**DG 18:0_20:3**

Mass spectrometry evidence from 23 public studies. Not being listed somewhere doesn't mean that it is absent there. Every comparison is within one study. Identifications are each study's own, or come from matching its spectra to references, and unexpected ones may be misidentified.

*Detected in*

- liver (Mus musculus): 5 studies
- left ventricle (Homo sapiens): 2 studies
- brain (Mus musculus): 2 studies
- basal ganglia (Mus musculus): 2 studies
- cerebellum (Mus musculus): 2 studies
- cerebral cortex (Mus musculus): 2 studies
- hippocampus (Mus musculus): 2 studies
- hypothalamus (Mus musculus): 2 studies
- medulla (Mus musculus): 2 studies
- midbrain (Mus musculus): 2 studies
- olfactory bulb (Mus musculus): 2 studies
- pons (Mus musculus): 2 studies
- thalamus (Mus musculus): 2 studies
- lung (Mus musculus): 2 studies
- whole body (Haemonchus contortus): 1 study
- HEK293 cells (Homo sapiens): 1 study
- tongue (Homo sapiens): 1 study
- adipose stem cells (Homo sapiens): 1 study
- superior frontal white matter (Homo sapiens): 1 study
- superior parietal grey matter (Homo sapiens): 1 study
- superior parietal white matter (Homo sapiens): 1 study
- hippocampus (Homo sapiens): 1 study
- U2OS cells (Homo sapiens): 1 study
- Hep3B cells (Homo sapiens): 1 study
- adrenal gland (Mus musculus): 1 study
- ear skin (Mus musculus): 1 study
- eye (Mus musculus): 1 study
- kidney (Mus musculus): 1 study
- skeletal muscle (Mus musculus): 1 study
- small intestine (Mus musculus): 1 study
- testis (Mus musculus): 1 study
- liver tumor (Mus musculus): 1 study
- retina (Mus musculus): 1 study
- lung (Mus musculus with Mycobacterium tuberculosis): 1 study
- CD8+ T cells (Mus musculus): 1 study
- mPDAC1 cells (Mus musculus): 1 study
- pancreatic cancer cells (Mus musculus): 1 study

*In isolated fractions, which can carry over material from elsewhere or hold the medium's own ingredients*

- SH-SY5Y cells, endolysosomes (Homo sapiens): 1 study
- skeletal muscle, mitochondria (Mus musculus): 1 study

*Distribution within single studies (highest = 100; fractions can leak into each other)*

- Mus musculus: medulla 100, pons 87, cerebellum 73, thalamus 72, down to olfactory bulb 22

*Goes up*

- liver of adult male C57BL/6N mice | high fat diet vs control diet, both PBS injected | 3.2x (n=4)
- liver of chow-fed mice | hepatocyte-specific Fitm2 knockout vs floxed control | 1.6x (n=5)
- mouse mPDAC1 pancreatic cancer cells cultured in TIFM (tumor interstitial fluid medium) | tung oil-BSA vs fatty acid-free BSA, cells in TIFM | 2.5x (n=3)
- KrasG12D; Trp53-null mouse pancreatic ductal adenocarcinoma cells (mPDAC1) cultured in RPMI-1640 | lipid-depleted vs lipid-replete serum, in RPMI | 2.3x (n=3)
- KrasG12D; Trp53-null mouse pancreatic ductal adenocarcinoma cells (mPDAC1) cultured in TIFM supplemented with 1.149 mM arginine | lipid-depleted vs lipid-replete serum, in TIFM + arginine | 4.5x (n=3)
- testis of 8-10 week old male C57BL/6J mice | Fads2 knockout vs wild type | 14x (n=3)

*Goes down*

- activated OT-I CD8+ T cells from mice expanded in culture | phosphoethanolamine (1 day) vs control medium | 2.7x (n=5)
- activated OT-I CD8+ T cells from mice expanded in culture | phosphoethanolamine (3 days) vs control medium | 3.2x (n=5)
- activated OT-I CD8+ T cells from mice expanded in culture | phosphoethanolamine (5 days) vs control medium | 2.8x (n=5)
- kidney of 8-10 week old male C57BL/6J mice | Fads2 knockout vs wild type | 3x (n=3)
- lung of adult female BALB/c mice | 4 weeks after Mycobacterium tuberculosis infection vs uninfected | 1.7x (n=6)
- lung of adult female BALB/c mice | 12 weeks after Mycobacterium tuberculosis infection vs uninfected | 1.8x (n=5)
- KrasG12D; Trp53-null mouse pancreatic ductal adenocarcinoma cells (mPDAC1) cultured in TIFM supplemented with 1.149 mM arginine vs KrasG12D; Trp53-null mouse pancreatic ductal adenocarcinoma cells (mPDAC1) cultured in TIFM | arginine supplementation (1.149 mM) vs none, in TIFM with lipid-replete serum | 1.9x (n=3)
- skeletal muscle of 8-10 week old male C57BL/6J mice | Fads2 knockout vs wild type | 3.1x (n=3)

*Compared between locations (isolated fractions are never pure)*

- brain regions of 92-week-old wild-type C57BL/6N mice | cerebellum vs cerebral cortex | 1.9x higher (n=16)